Daphnia magna Glutathione transferase (APZ42_022278)

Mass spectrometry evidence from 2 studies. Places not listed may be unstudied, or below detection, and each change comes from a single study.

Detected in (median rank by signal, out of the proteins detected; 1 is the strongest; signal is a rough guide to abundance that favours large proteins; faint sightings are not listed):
* whole organism | rank 380 of 2300 (1 study)
* gut | rank 580 of 5000 (1 study)
* whole body | rank 910 of 4400 (1 study)